# Cyp2c50 Cytochrome P450 2C50 in Mus musculus

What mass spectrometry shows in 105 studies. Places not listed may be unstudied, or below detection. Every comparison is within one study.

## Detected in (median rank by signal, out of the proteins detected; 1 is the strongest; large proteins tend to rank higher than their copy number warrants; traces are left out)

hepatocytes | rank 380 of 3900 (5 studies, 170 to 1200)
liver | rank 430 of 4500 (91 studies, middle half 250 to 750)
primary hepatocytes | rank 1300 of 4900 (2 studies)
liver-recruited macrophages | rank 1400 of 4600 (1 study)

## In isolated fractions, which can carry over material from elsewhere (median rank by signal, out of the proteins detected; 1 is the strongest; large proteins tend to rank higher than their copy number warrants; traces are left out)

liver, cytoplasm | rank 180 of 6600 (1 study)
liver, nuclear extract | rank 400 of 6500 (1 study)
liver, extracellular matrix | rank 320 of 2800 (1 study)
liver, membranes | rank 440 of 3500 (1 study)
liver, post-nuclear supernatant | rank 470 of 3800 (1 study)
liver, mitochondria | rank 360 of 2200 (5 studies, 100 to 540)
liver, nucleus | rank 540 of 2800 (1 study)

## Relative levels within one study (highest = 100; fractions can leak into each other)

liver 100, kidney 34, brain 6
liver 100, brain 9, kidney 6
liver 100

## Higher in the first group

liver of male C57BL/6 mice; NPLC0393 vs no NPLC0393, both with CCl4: 1.6x (n=3)
liver of C57BL/6J mice; 4 weeks vs 1 week of age: 5.4x (n=10)
cytoplasmic fraction of livers from 3-month-old C57BL/6 mice; p62 S351A knock-in vs p62 wild type, both with hepatocyte Atg7 knockout: 4.9x
cytoplasmic fraction of livers from 3-month-old C57BL/6 mice; p62 T352A knock-in vs p62 wild type, both with hepatocyte Atg7 knockout: 10x
distant normal liver tissue of mice with hepatocellular carcinoma; HCC recurrence vs no recurrence: 2.1x (n=7)
subcutaneous white adipose tissue of male C57BL/6J mice; cold (5 °C) vs thermoneutral (30 °C), 3 weeks: 5.6x (n=5)

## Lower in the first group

mitochondria isolated from liver of adult C3H/HeJ mice; DEN-induced tumor vs saline-treated liver: 26x (n=8)
mitochondria isolated from liver of adult C3H/HeJ mice; DEN-induced tumor vs nontumor tissue of DEN-treated mice: 13x (n=9)
livers of 5-week-old HyD-LIR flox/flox mice; hepatocyte-specific HyD-LIR-Venus expression (Alb-Cre) vs HyD-LIR flox/flox control without Cre: 5.8x
liver of C57BL/6N-background mice; Apc/Smad4 intestinal cancer cachexia vs wild-type littermates, females: 2.8x (n=2)
liver of C57BL/6N-background mice; Apc/Smad4 intestinal cancer cachexia vs wild-type littermates, males: 2.3x (n=2)
liver of BALB/c nude mice; SEKI melanoma xenograft cachexia vs tumour-free controls, females: 1.8x (n=2)
liver of male C57BL/6 mice; CCl4 vs olive oil control: 2.7x (n=3)
liver of adult C57BL/6 mice; NRF1 knockout vs control: 5.4x (n=12)
livers of adult female mice after 24 h fasting; hepatocyte Tsc1 knockout with RagA GTP vs wild type: 1.4x (n=4)
liver of mice; advanced NASH (fibrotic) vs normal: 3.5x (n=8)
liver of Ldlr-deficient mice; high-fat diet vs regular chow diet, 3 months: 1.8x (n=6)
liver of Ldlr-deficient mice; high-fat diet vs regular chow diet, 6 months: 2.1x (n=6)
liver of mice; liver-specific Lonp1 knockout vs wild type: 7.2x (n=3)
cytoplasmic fraction of livers from 3-month-old C57BL/6 mice; hepatocyte-specific Atg7 knockout vs control: 13x
cytoplasmic fraction of livers from 3-month-old C57BL/6 mice; hepatocyte Atg7 knockout with p62 S351A vs control: 2.6x
liver of adult male CD2F1 mice; C26 tumour-bearing cachexia vs PBS control, both vehicle-treated: 1.9x (n=4)
liver of mice; long-acting glucagon analogue vs vehicle, chow diet: 12x (n=4)
liver of mice; long-acting glucagon analogue vs vehicle, wild type on high-fat diet: 13x (n=4)
liver of mice; with gut microbiota vs germ-free, both fed borage oil diet: 1.9x (n=5)
liver of mice; high-fat diet vs normal chow diet: 2x (n=8)

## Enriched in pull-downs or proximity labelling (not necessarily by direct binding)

anti-human alpha-1 antitrypsin immunoprecipitates from livers of male C57BL/6J mice; anti-Z-AAT immunoprecipitation in PiZ mice vs in wild-type mice: 2.2x (n=4)

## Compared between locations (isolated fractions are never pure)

Mus musculus; kidney vs brain: 1.5x lower (n=2)
Mus musculus nuclear extract; kidney vs liver, ZT4: quantified only in Liver ZT4 (n=3)
Mus musculus nuclear extract; kidney vs liver, ZT7: quantified only in Liver ZT7 (n=3)
Mus musculus nuclear extract; kidney vs liver, ZT10: quantified only in Liver ZT10 (n=3)
hepatocytes sorted by CD73 and E-cadherin from mouse liver; lobule layer 8 vs lobule layer 1: 27x lower (n=5)
Mus musculus; liver vs brain: 17x higher (n=2)
Mus musculus; liver vs brain: 11x higher (n=2)
Mus musculus nuclear extract; lung vs liver, ZT7: quantified only in Liver ZT7 (n=3)
Mus musculus nuclear extract; lung vs liver, ZT10: quantified only in Liver ZT10 (n=3)